Title: 4-Trimethylammoniobutanal

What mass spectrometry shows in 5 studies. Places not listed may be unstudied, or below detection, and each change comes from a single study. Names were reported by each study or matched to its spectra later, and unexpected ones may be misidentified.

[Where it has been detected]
- larva (Danio rerio)  1 study
- fibroblasts (Homo sapiens)  1 study
- iPSC-derived microglia (Homo sapiens)  1 study
- liver (Mus musculus)  1 study
- brain (Mus musculus)  1 study

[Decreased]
- 5 days low serum vs standard culture, patient fibroblasts [cultured human fibroblasts from patients]: 2.9x (n=7)
- 5 days low serum vs standard culture, control fibroblasts [cultured human fibroblasts from patients]: 3.9x (n=7)